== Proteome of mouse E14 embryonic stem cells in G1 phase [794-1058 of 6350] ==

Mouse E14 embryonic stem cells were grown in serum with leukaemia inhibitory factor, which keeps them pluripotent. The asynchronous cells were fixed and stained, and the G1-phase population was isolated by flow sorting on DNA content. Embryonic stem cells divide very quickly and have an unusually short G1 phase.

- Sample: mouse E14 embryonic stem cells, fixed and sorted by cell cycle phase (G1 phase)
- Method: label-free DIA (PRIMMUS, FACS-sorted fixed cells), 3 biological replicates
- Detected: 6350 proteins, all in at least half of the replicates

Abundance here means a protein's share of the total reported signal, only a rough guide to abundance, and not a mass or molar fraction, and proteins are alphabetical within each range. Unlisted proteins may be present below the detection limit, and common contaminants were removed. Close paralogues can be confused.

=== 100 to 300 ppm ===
- Abcf3
- Acaa2
- Acads
- Acp6
- Actr3
- Adi1
- Aimp2
- Ak4
- Ankrd17
- Anln
- Ap1g2
- Ap2a1
- Ap2b1
- Ap2m1
- Ap2s1
- Apex1
- Arcn1
- Arf2
- Arid1a
- Arpc3
- Atp5pf
- Atp6v1a
- Atp6v1b2
- Bcat1
- Bola2
- Bop1
- Brix1
- Btf3l4
- Bysl
- Capza2
- Cbx5
- Cd109
- Cdk11b
- Cdk2
- Cherp
- Chordc1
- Ckap4
- Clta
- Cluh
- Col18a1
- Copa
- Cstf2
- Cth
- Ctps1
- Ctsa
- Ctsd
- D8Ertd738e
- Dad1
- Dcakd
- Dctn2
- Ddx24
- Ddx42
- Ddx46
- Ddx56
- Ddx6
- Denr
- Dlat
- Dlst
- Dnajb6
- Dnmt3b
- Dnpep
- Dnttip2
- Dock10
- Drg1
- Dus3l
- Dut
- Ebna1bp2
- Edc4
- Eif2b2
- Eloc
- Eml4
- Eny2
- Erlin2
- Erp29
- Esrrb
- Fbxo22
- Ftsj3
- Gar1
- Gatad1
- Gfpt2
- Gsr
- Gtpbp1
- H1-6
- H2bc12
- Hadh
- Hadhb
- Hars1
- Hdlbp
- Herc4
- Hmgcs1
- Hmgn2
- Hsd17b12
- Hspa14
- Icam1
- Igf2bp3
- Immt
- Imp4
- Iqgap1
- Kdm5b
- Kif5b
- Kpna3
- Las1l
- Leo1
- Lig1
- Lire1
- Llph
- Lman1
- Lonp1
- Lrrc47
- Lsm4
- Lsm6
- Lsm8
- Luc7l
- Lypla1
- Macf1
- Map1s
- Morf4l1
- Mov10
- Mrfap1
- Mrpl12
- Mtch2
- Mthfd1l
- Mtrex
- Mtx1
- Myh9
- Naa50
- Nampt
- Nans
- Nat10
- Ncbp1
- Ndufs3
- Nfu1
- Nherf1
- Nmd3
- Nop10
- Nsf
- Nudt5
- Nufip2
- Nup133
- Nup62
- Nutf2
- Nvl
- Ogt
- Otub1
- Oxsr1
- Pafah1b1
- Pak1ip1
- Pds5b
- Pelp1
- Pfas
- Pfkl
- Plec
- Pno1
- Pnp
- Pnpt1
- Polr2b
- Polr2d
- Polr2e
- Polr2f
- Polr2l
- Ppat
- Ppih
- Ppp2cb
- Prkcsh
- Prmt5
- Prpf6
- Prps1
- Prps2
- Prpsap2
- Psmb5
- Psmd5
- Ptk7
- Pum3
- Pwp2
- Q9D937 Uncharacterized protein C11orf98 homolog
- Rab10
- Rab18
- Ranbp2
- Rap1b
- Rbm17
- Rbpj
- Rbpms
- Rfc4
- Rnmt
- Rpa3
- Rpe
- Rpl7l1
- Rps29
- Rps6ka1
- Rrp1
- Rrp1b
- Rrs1
- Sae1
- Sall4
- Sap18
- Sar1a
- Sdha
- Septin11
- Septin2
- Septin9
- Sf3a2
- Sf3b6
- Sh3gl1
- Skic8
- Slc25a13
- Slc2a3
- Smarca4
- Smarcd1
- Smc2
- Snap23
- Snrpf
- Snx1
- Snx3
- Sptbn1
- Srrm1
- Stmn2
- Stoml2
- Stt3a
- Swi5
- Taf7
- Tars1
- Tbl3
- Tcerg1
- Tdh
- Tex10
- Tfip11
- Tln1
- Tmed10
- Tomm22
- Tomm40
- Tomm5
- Tpd52l2
- Tpi1
- Tpm1
- Tpp2
- Tra2a
- Trim25
- Trim71
- Ttn
- Txndc9
- Ube2k
- Ube2l3
- Ube2s
- Ubr4
- Uchl5
- Uqcr10
- Uqcrb
- Usp14
- Usp39
- Usp7
- Usp9x
- Utp4
- Vat1
- Vcl
- Vps26a
- Vps35
- Wdr12
- Wdr46
- Wdr5
- Wdr82
- Yars1
- Ythdf1
- Zfpm1
- Znf207
- Znf593